ZMO0482 (Fructose-1,6-bisphosphatase), Zymomonas mobilis

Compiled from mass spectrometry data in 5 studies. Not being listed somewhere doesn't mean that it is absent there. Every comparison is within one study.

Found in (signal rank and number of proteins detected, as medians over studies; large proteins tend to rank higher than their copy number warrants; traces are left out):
cultured cells: #830 of 1500 (5 studies, 700 to 880)

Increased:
cell pellets of Zymomonas mobilis ZM4 expressing Caulobacter crescentus glycosyl hydrolase GH3; cellobiose-adapted growth vs glucose growth: 1.8× (n=3)
cell pellets of Zymomonas mobilis ZM4 expressing Caulobacter crescentus glycosyl hydrolase GH3; sucrose-adapted growth vs glucose growth: 1.6× (n=3)

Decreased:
Zymomonas mobilis ZM4 cells grown in rich medium with glucose; aerobic vs anaerobic growth, rich medium, stationary phase: 1.5× (n=3)